Proteome of resting CD14+ monocytes isolated from healthy human blood [1-230 of 3450]

CD14-positive monocytes were purified from peripheral blood mononuclear cells of healthy volunteers. They were cultured for 4 hours in RPMI medium with 5% fetal calf serum and received no stimulus. These donors were the comparison group for patients with TNF receptor-associated periodic syndrome.

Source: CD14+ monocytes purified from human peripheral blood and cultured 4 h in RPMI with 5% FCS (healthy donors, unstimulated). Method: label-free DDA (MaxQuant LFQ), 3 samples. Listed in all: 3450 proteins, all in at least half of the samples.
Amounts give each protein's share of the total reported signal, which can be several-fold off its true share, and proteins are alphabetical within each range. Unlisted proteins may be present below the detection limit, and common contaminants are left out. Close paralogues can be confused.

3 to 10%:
ACTG1
VIM

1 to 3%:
AHNAK
ANXA1
ENO1
FLNA
GAPDH
H2AC18
H2BC15
H4C1
MPO
MYH9
PKM
S100A8
S100A9
TMSB4X

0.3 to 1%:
ALDOA
ANXA2
ANXA5
ANXA6
ATP5F1B
CFL1
CORO1A
EEF1A1/EEF1A1P5
H1-3
H1-5
H2AX
HCLS1
Hist1h3a
HMGB2
HNRNPA2B1
HSPA5
HSPA8
LCP1
LMNB1
LYZ
MSN
MYL6
P4HB
PDIA3
PGAM1
PGK1
PLEC
PPIA
SH3BGRL3
TKT
TLN1
TMSB10
TPI1
TPM3
TUBA1B
TUBB
TUBB4B

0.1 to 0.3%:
ACTBL2
ACTN1
ACTN4
ACTR3
AK2
APOBR
ARHGDIA
ARHGDIB
ATP5F1A
CALM2
CAP1
CAPG
CAPZA1
CAT
CKAP4
CLIC1
DBNL
DPYSL2
EEF2
ERP29
EZR
FTH1
FTL
GDI2
GNAI2/GNAI1
GSN
GSTP1
H1-2
H1-4
H2AC6
H2AZ2/H2AZ1
H2BC21
HDGF
HMGB1/HMGB1P1
HNRNPA1
HNRNPC
HNRNPD
HNRNPK
HNRNPM
HNRNPU
HSP90AB1
HSP90B1
HSPA1B/HSPA1A
HSPD1
IQGAP1
LASP1
LDHA
LDHB
LGALS1
LSP1
MACROH2A1
MDH2
MNDA
NCL
NPM1
PCBP1
PFN1
PGD
PRDX1
PTMA
PTPN6
RAC2
RNH1
RPS27A
S100A11
S100A4
S100A6
SAMHD1
SERPINB1
SRSF1
STMN1
TAGLN2
TALDO1
TMPO
TPM4
TYMP
UBA1
VCL
VCP
YWHAB
YWHAZ
ZYX

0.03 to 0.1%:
ACAT1
ACO2
ACTR2
ALYREF
ANP32A
ARPC1B
ATP5PD
ATP6V1A
ATP6V1B2
BASP1
CALR
CANX
CAST
CBX3
CCT2
CCT3
CDC37
CDC42
CES1
CLTA
CLTC
COTL1
COX5A
CTSG
DBI
DDX17
EEF1D
EEF1G
EFHD2
EIF4A1
FKBP1A
FLNB
FUBP1
GANAB
GLUD1
GMFG
GPI
H3-7
HADHA
HNRNPA3
HNRNPH1
HNRNPL
HP1BP3
HSP90AA1
HSPA9
HSPE1
IDH1
ILF3
ITGB2
KCTD12
KHSRP
LAP3
LRRFIP1
LTA4H
MDH1
MIF
MTHFD1
MTPN
MYL12A/MYL12B
MYO1F
NONO
NUMA1
PAK2
PARK7
PCMT1
PDIA4
PDIA6
PHB1
PLIN3
PRAM1
PRKCSH
PSME2
PTBP1
RAP1B/RAP1BL
RBMX
RPLP1
RPN1
RPS19
RPS3A
RPS5
RPSA
SET
SFPQ
SH3BGRL
SRSF3
STIP1
SUN2
SYNCRIP
TBCA
TUFM
TXN
VASP
XRCC6
YWHAE
YWHAG

Glycolytic enzymes such as alpha-enolase, GAPDH, pyruvate kinase and phosphoglycerate kinase sit near the top next to actin, vimentin and histones. The granule and alarmin proteins myeloperoxidase, lysozyme, S100A8 and S100A9 reflect the myeloid identity of the cells.